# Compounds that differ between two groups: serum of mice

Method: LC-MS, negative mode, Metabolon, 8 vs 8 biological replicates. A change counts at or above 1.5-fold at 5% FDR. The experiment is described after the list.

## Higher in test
Compound	Factor	Same direction in
2-Hydroxy-3-methylvaleric acid	6.4x	8/8
Phenylacetylglycine	2.4x	8/8
4-Hydroxyphenylpyruvic acid	2.4x	8/8
N-Acetylphenylalanine	2.1x	8/8
2-Hydroxyisocaproic acid	2.1x	8/8
N-Acetyltyrosine	2.1x	8/8
4-Hydroxyphenyllactic acid	1.9x	8/8
MG 18:2	1.8x	8/8
3-Methylhistidine	1.8x	8/8
Isovalerylglycine	1.7x	8/8
3-Methyl-2-oxopentanoic acid	1.7x	8/8
N-Acetyltryptophan	1.6x	7/8
LPE 16:0	1.6x	8/8

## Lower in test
Metabolite	Factor	Same direction in
Equol sulfate	18x	8/8
Hippuric acid	10x	8/8
beta-Muricholic acid	6.6x	8/8
Catechol sulfate	5.9x	6/8
Cinnamoylglycine	4.9x	6/6
LPI 18:1 (tentative)	3x	8/8
Indolepropionic acid	2.9x	8/8
Deoxycholic acid	2.9x	7/7
LPI 18:2 (tentative)	2.7x	8/8
2-Aminophenol sulfate	2.7x	6/8
Phenylpropionylglycine	2.6x	4/4
Equol glucuronide	2.4x	4/4
LPI 16:0 (tentative)	2.2x	8/8
FA 20:3	2.1x	8/8
LPI 18:0	1.9x	8/8
LPE P-16:0 (tentative)	1.9x	8/8
Nonadecanoic acid	1.8x	8/8
7-HOCA	1.7x	8/8
Uridine	1.7x	8/8
17-Methylstearic acid	1.7x	7/8
LPI 20:4 (tentative)	1.6x	8/8
Arachidonic acid	1.5x	8/8

The two groups: 8% hypoxia for 2 days vs normoxia. Mice spent two days at 8% oxygen, a sublethal exposure used to induce hypoxic preconditioning, and their serum was compared with that of normoxic littermates by negative-mode liquid chromatography–mass spectrometry. Low oxygen stabilises hypoxia-inducible factors and alters metabolism throughout the body, and it can also change appetite and gut function.

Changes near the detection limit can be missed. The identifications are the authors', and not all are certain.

Many of the largest falls are diet- or microbiota-derived compounds, including equol sulfate (18.4-fold), hippuric acid, cinnamoylglycine, indolepropionic acid and phenylpropionylglycine, which may partly reflect lower food intake. The rises include breakdown products of branched-chain and aromatic amino acids, such as 2-hydroxy-3-methylvaleric acid, 2-hydroxyisocaproic acid and 4-hydroxyphenylpyruvic acid.